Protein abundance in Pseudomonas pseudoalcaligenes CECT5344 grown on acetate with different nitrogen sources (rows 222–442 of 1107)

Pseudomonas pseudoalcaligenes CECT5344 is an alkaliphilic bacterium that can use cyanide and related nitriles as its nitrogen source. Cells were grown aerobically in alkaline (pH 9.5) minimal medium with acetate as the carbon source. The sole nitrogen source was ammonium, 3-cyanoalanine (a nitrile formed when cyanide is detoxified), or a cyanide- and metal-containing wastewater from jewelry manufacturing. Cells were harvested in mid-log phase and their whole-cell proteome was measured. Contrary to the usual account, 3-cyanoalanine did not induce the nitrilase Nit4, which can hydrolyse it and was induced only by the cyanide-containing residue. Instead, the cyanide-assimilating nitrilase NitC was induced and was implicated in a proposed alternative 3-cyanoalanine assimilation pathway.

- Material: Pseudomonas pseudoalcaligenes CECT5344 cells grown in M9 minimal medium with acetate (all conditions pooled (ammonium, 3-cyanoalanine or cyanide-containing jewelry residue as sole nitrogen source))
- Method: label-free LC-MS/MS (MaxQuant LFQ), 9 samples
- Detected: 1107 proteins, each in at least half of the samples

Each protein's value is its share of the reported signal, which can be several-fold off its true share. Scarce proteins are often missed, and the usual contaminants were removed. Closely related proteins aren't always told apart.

Rank	Gene	Protein	Amount (ppm)	Found in
222	iscS	Cysteine desulfurase IscS	850	9/9
223	murA	UDP-N-acetylglucosamine 1-carboxyvinyltransferase	830	9/9
224	ettA	Energy-dependent translational throttle protein EttA	830	9/9
225	ilvI	Acetolactate synthase	820	9/9
226	rho	Transcription termination factor Rho	810	9/9
227	BN5_3501	Toluene tolerance family protein	810	9/9
228	BN5_3323	NADH:flavin oxidoreductase/NADH oxidase	810	9/9
229	infC	Translation initiation factor IF-3	810	9/9
230	nadE	NH(3)-dependent NAD(+) synthetase	810	9/9
231	PGAM	2,3-bisphosphoglycerate-independent phosphoglycerate mutase	810	9/9
232	hsdM3	Site-specific DNA-methyltransferase (adenine-specific)	800	9/9
233	proX5	Substrate-binding region of ABC-type glycine betaine transport system	800	9/9
234	ileS	Isoleucine--tRNA ligase	800	9/9
235	aspS	Aspartate--tRNA(Asp/Asn) ligase	800	9/9
236	gltD3	Glutamate synthase, small subunit	790	9/9
237	gshB1	Glutathione synthetase	790	9/9
238	mmsB	3-hydroxyisobutyrate dehydrogenase	790	9/9
239	mreB	Cell shape-determining protein MreB	790	9/9
240	BN5_3281	CSD domain-containing protein	780	9/9
241	BN5_3071	Phosphoketolase	780	9/9
242	pta1	Phosphate acetyltransferase	780	9/9
243	gabD1	Succinate-semialdehyde dehydrogenase I	770	9/9
244	qor5	Zinc-type alcohol dehydrogenase-like protein	770	9/9
245	paaG7	Enoyl-CoA hydratase	770	9/9
246	ilvE	Branched-chain-amino-acid aminotransferase	770	9/9
247	pheA	Bifunctional chorismate mutase/prephenate dehydratase	770	9/9
248	mqoA	Probable malate:quinone oxidoreductase	770	9/9
249	yaeT	Outer membrane protein assembly factor BamA	770	9/9
250	bamB	Outer membrane protein assembly factor BamB	770	9/9
251	BN5_4365	31 kDa immunogenic protein	760	9/9
252	BN5_2903	Periplasmic serine endoprotease DegP-like	760	9/9
253	proS	Proline--tRNA ligase	760	9/9
254	potF5	Putrescine transport system substrate-binding protein	760	9/9
255	nrdA	Ribonucleoside-diphosphate reductase	760	9/9
256	BN5_0271	Phosphate transport regulator	760	9/9
257	dxs	1-deoxy-D-xylulose-5-phosphate synthase	750	9/9
258	argC1	N-acetyl-gamma-glutamyl-phosphate reductase	750	9/9
259	BN5_1610	Peptidase M61 catalytic domain-containing protein	750	9/9
260	sthA	Soluble pyridine nucleotide transhydrogenase	750	9/9
261	BN5_2246	Circularly permuted ATP-grasp type 2 domain-containing protein	750	9/9
262	cbrB	Two-component response regulator CbrB	740	9/9
263	BN5_2258	VacJ family lipoprotein	730	9/9
264	dsbA	Thiol:disulfide interchange protein	730	9/9
265	fabI1	Enoyl-[acyl-carrier-protein] reductase	730	9/9
266	ompH	Outer membrane chaperone Skp (OmpH)	720	9/9
267	BN5_2383	Tfp pilus assembly protein FimV-like protein	720	9/9
268	gloA	Aldoketomutase	720	9/9
269	recA	Protein RecA	720	9/9
270	BN5_0159	Aldehyde dehydrogenase family protein	720	9/9
271	dps	Ferritin, Dps family protein	710	9/9
272	hisC1	Histidinol-phosphate aminotransferase	710	9/9
273	secB3	Protein-export protein SecB	710	9/9
274	BN5_0278	Resolvase	710	9/9
275	gltB1	Glutamate synthase (NADPH) large chain	710	9/9
276	psd	Phosphatidylserine decarboxylase proenzyme	700	9/9
277	BN5_2373	Electron transfer flavoprotein-ubiquinone oxidoreductase	690	9/9
278	ilvH	Acetolactate synthase	690	9/9
279	gatA1	Glutamyl-tRNA(Gln) amidotransferase subunit A	680	9/9
280	aroA	3-phosphoshikimate 1-carboxyvinyltransferase	680	9/9
281	wecB	UDP-N-acetylglucosamine 2-epimerase	680	9/9
282	calB	Aldehyde dehydrogenase	670	9/9
283	glmU	Bifunctional protein GlmU	670	9/9
284	BN5_2736	Glycine betaine transmethylase	670	9/9
285	nqrF	Na(+)-translocating NADH-quinone reductase subunit F	660	9/9
286	purF	Amidophosphoribosyltransferase	660	9/9
287	BN5_3939	CBS domain protein	660	8/9
288	tktA	Transketolase	660	9/9
289	glnK	Nitrogen regulatory protein P-II	660	9/9
290	hisC3	Histidinol-phosphate aminotransferase	660	5/9
291	rpsM	30S ribosomal protein S13	660	9/9
292	gabT	4-aminobutyrate aminotransferase	660	9/9
293	pstS	Phosphate-binding protein	650	9/9
294	dapA3	4-hydroxy-tetrahydrodipicolinate synthase	650	9/9
295	pqiB	Paraquat-inducible protein B	640	9/9
296	pheT	Phenylalanine--tRNA ligase beta subunit	640	9/9
297	thiG	Thiazole synthase	630	9/9
298	damX	Sporulation domain-containing protein	630	9/9
299	clpP	ATP-dependent Clp protease proteolytic subunit	630	9/9
300	metZ	O-succinylhomoserine sulfhydrylase	630	9/9
301	rpsQ	30S ribosomal protein S17	630	9/9
302	greA	Transcription elongation factor GreA	630	9/9
303	BN5_0475	Carbamoyltransferase family protein	620	9/9
304	nusG	Transcription termination/antitermination protein NusG	620	9/9
305	accA	Acetyl-coenzyme A carboxylase carboxyl transferase subunit alpha	620	9/9
306	BN5_1229	ABC transporter, binding protein	610	7/9
307	ompR	Osmolarity response regulator	610	9/9
308	msrA3	Peptide methionine sulfoxide reductase MsrA	610	9/9
309	ribH	6,7-dimethyl-8-ribityllumazine synthase	600	9/9
310	glcB1	Malate synthase G	600	9/9
311	rpsU	30S ribosomal protein S21	600	8/9
312	serC1	Phosphoserine aminotransferase	600	9/9
313	nadA	Quinolinate synthase A	590	9/9
314	rpoD	RNA polymerase sigma factor RpoD	590	9/9
315	actP	Copper-transporting P-type ATPase	580	9/9
316	hemB	Delta-aminolevulinic acid dehydratase	580	9/9
317	fabG3	3-oxoacyl-[acyl-carrier-protein] reductase	580	9/9
318	serS	Serine--tRNA ligase	580	9/9
319	fabF	3-oxoacyl-[acyl-carrier-protein] synthase 2	580	9/9
320	lpxC	UDP-3-O-acyl-N-acetylglucosamine deacetylase	580	9/9
321	copR	Transcriptional activator CopR	570	9/9
322	BN5_3207	Basic membrane protein A2 Immunodominant antigen P39	570	9/9
323	ftsZ	Cell division protein FtsZ	570	9/9
324	cysA	Sulfate/thiosulfate import ATP-binding protein CysA	570	9/9
325	zapE	Cell division protein ZapE	560	9/9
326	cysD	Sulfate adenylyltransferase subunit 2	560	9/9
327	napA	Periplasmic nitrate reductase	560	9/9
328	prc	Carboxyl-terminal protease	560	9/9
329	slyD	Peptidyl-prolyl cis-trans isomerase	560	9/9
330	BN5_3510	RNA polymerase sigma-54 factor	560	9/9
331	valS	Valine--tRNA ligase	560	9/9
332	cccA	Cytochrome C6	560	8/9
333	rpsN	30S ribosomal protein S14	550	9/9
334	thiC	Phosphomethylpyrimidine synthase	550	9/9
335	gapA	Glyceraldehyde-3-phosphate dehydrogenase	540	9/9
336	gyrA	DNA gyrase subunit A	540	9/9
337	BN5_2735	Uncharacterized protein PA3922	540	9/9
338	thrH	Phosphoserine phosphatase/homoserine phosphotransferase bifunctional protein	540	9/9
339	hslU	ATP-dependent protease ATPase subunit HslU	540	9/9
340	gatB	Aspartyl/glutamyl-tRNA(Asn/Gln) amidotransferase subunit B	530	9/9
341	BN5_1657	Lipoprotein heavy metal/multidrug efflux protein	520	9/9
342	hemL	Glutamate-1-semialdehyde 2,1-aminomutase	520	9/9
343	hisA3	1-(5-phosphoribosyl)-5-[(5-phosphoribosylamino)methylideneamino] imidazole-4-carboxamide isomerase	510	9/9
344	BN5_4453	Cytochrome_P460 domain-containing protein	510	9/9
345	speC	Ornithine decarboxylase	510	9/9
346	nqrC	Na(+)-translocating NADH-quinone reductase subunit C	500	9/9
347	ccoO1	Cytochrome c oxidase, cbb3-type, subunit II	500	7/9
348	pilJ	Methyl-accepting chemotaxis sensory transducer	500	9/9
349	proA	Gamma-glutamyl phosphate reductase	500	9/9
350	hisD	Histidinol dehydrogenase	500	9/9
351	tyrB3	Aminotransferase	490	9/9
352	pyrC3	Dihydroorotase	480	9/9
353	kdsA	2-dehydro-3-deoxyphosphooctonate aldolase	480	9/9
354	accD	Acetyl-coenzyme A carboxylase carboxyl transferase subunit beta	470	9/9
355	BN5_3650	Thioredoxin	470	9/9
356	fklB3	Peptidyl-prolyl cis-trans isomerase	470	9/9
357	BN5_0719	Extracellular solute-binding protein	470	9/9
358	BN5_0168	Cytochrome c5-like protein	460	9/9
359	tolB	Tol-Pal system protein TolB	460	9/9
360	BN5_2349	Pentapeptide repeat-containing protein	460	9/9
361	phaA3	Acetyl-CoA acetyltransferase	460	9/9
362	BN5_0830	Basic membrane lipoprotein	460	9/9
363	htpG	Chaperone protein HtpG	450	9/9
364	BN5_3258	HTH cro/C1-type domain-containing protein	450	9/9
365	lysS	Lysine--tRNA ligase	450	9/9
366	gyrB	DNA gyrase subunit B	450	9/9
367	rplT	50S ribosomal protein L20	450	9/9
368	ahpF	Alkyl hydroperoxide reductase subunit F	450	9/9
369	atoB5	Acetyl-CoA acetyltransferase	440	9/9
370	aroF1	Phospho-2-dehydro-3-deoxyheptonate aldolase	440	9/9
371	BN5_2077	Uncharacterized protein	440	9/9
372	hemD3	Uroporphyrinogen-III synthetase	440	9/9
373	hprA	Glycerate dehydrogenase	430	9/9
374	BN5_2244	Transglutaminase domain-containing protein	430	6/9
375	hscA	Chaperone protein HscA homolog	430	9/9
376	copA1	Heavy metal translocating P-type ATPase	430	8/9
377	surA	Chaperone SurA	430	9/9
378	BN5_3037	Alcohol dehydrogenase	430	9/9
379	BN5_2533	DUF815 domain-containing protein	430	9/9
380	BN5_0301	Beta-ketoacyl synthase	420	9/9
381	BN5_1030	SspI	420	9/9
382	cynT	Carbonic anhydrase	420	9/9
383	BN5_0870	Peptidase M48, Ste24p	420	9/9
384	aroH	Phospho-2-dehydro-3-deoxyheptonate aldolase	420	9/9
385	gltB3	Glutamate synthase (NADPH)	420	9/9
386	lbp	Extracellular ligand-binding receptor	420	9/9
387	yidC	Membrane protein insertase YidC	420	9/9
388	hisB3	Imidazoleglycerol-phosphate dehydratase	420	9/9
389	apbE	FAD:protein FMN transferase	420	9/9
390	pycA	Biotin carboxylase	410	9/9
391	asd3	Aspartate-semialdehyde dehydrogenase	410	9/9
392	yhfA	OsmC-like protein YhfA	410	7/9
393	BN5_1257	Probable transcriptional regulatory protein BN5_1257	410	9/9
394	prkA	Putative serine protein kinase, PrkA	410	9/9
395	dapC	Succinyldiaminopimelate transaminase	400	9/9
396	BN5_1736	ParB/Sulfiredoxin domain-containing protein	400	9/9
397	glyQ	Glycine--tRNA ligase alpha subunit	400	9/9
398	lptE	LPS-assembly lipoprotein LptE	400	9/9
399	BN5_2320	TIGR04255 family protein	400	7/9
400	ftsA	Cell division protein FtsA	390	9/9
401	aroB	3-dehydroquinate synthase	390	9/9
402	trpE	Anthranilate synthase component 1	390	9/9
403	trpS	Tryptophan--tRNA ligase	390	9/9
404	iorB	Putative exported oxidoreductase subunit	390	9/9
405	pepA	Probable cytosol aminopeptidase	380	9/9
406	fadD1	Acyl-CoA synthetase	380	9/9
407	tyrS	Tyrosine--tRNA ligase	380	9/9
408	BN5_3502	MlaD domain-containing protein	380	6/9
409	ABC.PE.S	Heme-binding protein A	380	9/9
410	BN5_2079	Azurin	380	9/9
411	BN5_3570	Lytic murein transglycosylase B	380	9/9
412	BN5_1215	Hydroxyacylglutathione hydrolase	380	9/9
413	ttgA	RND family efflux transporter MFP subunit	380	9/9
414	napB	Periplasmic nitrate reductase, electron transfer subunit	380	9/9
415	trpC	Indole-3-glycerol phosphate synthase	370	9/9
416	BN5_1697	Lipoprotein	370	7/9
417	ysh1	Metallo-beta-lactamase family protein	370	9/9
418	gdhB	Glutamate dehydrogenase	370	9/9
419	nspC	Carboxynorspermidine/carboxyspermidine decarboxylase	370	8/9
420	pip	Proline iminopeptidase	370	9/9
421	moaB	Molybdenum cofactor biosynthesis protein B	360	9/9
422	BN5_1694	4-hydroxy-2-oxovalerate aldolase	360	9/9
423	maeB3	NADP-dependent malic enzyme	360	7/9
424	talB	Transaldolase	360	9/9
425	nadC3	Quinolinate phosphoribosyltransferase [decarboxylating]	360	9/9
426	cysH	3-phosphoadenosine 5-phosphosulfate reductase	360	9/9
427	prfB	Peptide chain release factor 2	360	9/9
428	gcvPA	Glycine dehydrogenase (decarboxylating)	360	9/9
429	BN5_1894	HTH gntR-type domain-containing protein	360	9/9
430	ccmE	Cytochrome c-type biogenesis protein CcmE	360	9/9
431	BN5_3910	Acyl-CoA dehydrogenase domain-containing protein	360	9/9
432	obgE	GTPase Obg	350	9/9
433	dnaJ	Chaperone protein DnaJ	350	9/9
434	BN5_0876	Acetyl-CoA acetyltransferase	350	9/9
435	dsbC	Thiol:disulfide interchange protein	340	8/9
436	topA	DNA topoisomerase 1	340	9/9
437	BN5_3896	NADPH:quinone oxidoreductase 1	340	9/9
438	ppk	Polyphosphate kinase	340	9/9
439	orn	Oligoribonuclease	340	9/9
440	metG	Methionine--tRNA ligase	340	9/9
441	ntrC1	Nitrogen regulation protein NR(I)	340	6/9
442	dacB	D-alanyl-D-alanine carboxypeptidase/D-alanyl-D-alanine-endopeptidase	340	9/9